Macaca mulatta EEF1G – Elongation factor 1-gamma [F7HML3]

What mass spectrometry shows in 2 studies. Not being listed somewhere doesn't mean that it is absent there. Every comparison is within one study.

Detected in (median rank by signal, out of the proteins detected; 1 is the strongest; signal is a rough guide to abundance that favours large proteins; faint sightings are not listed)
• primary visual cortex [#200 of 1200 (1 study)]
• entorhinal cortex [#290 of 1300 (1 study)]
• seminal plasma [#480 of 1600 (1 study)]
• dorsolateral prefrontal cortex [#410 of 1100 (1 study)]